**Trypanosoma cruzi H/ACA ribonucleoprotein complex subunit 2 (Tc00.1047053508277.120)**

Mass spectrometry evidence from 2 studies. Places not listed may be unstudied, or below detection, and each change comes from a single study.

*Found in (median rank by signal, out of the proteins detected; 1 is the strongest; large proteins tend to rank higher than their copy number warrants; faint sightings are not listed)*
- cultured cells [#110 of 1900 (1 study)]
- amastigotes [#240 of 4700 (1 study)]
- cultured cells [#190 of 1900 (1 study)]
- trypomastigotes [#310 of 3400 (1 study)]
- epimastigotes [#960 of 7500 (1 study)]

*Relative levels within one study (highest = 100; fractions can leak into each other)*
- amastigotes 100, trypomastigotes 86, epimastigotes 25

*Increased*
- amastigote vs epimastigote stage, in Trypanosoma cruzi CL Brener parasites: 3.7-fold (n=8)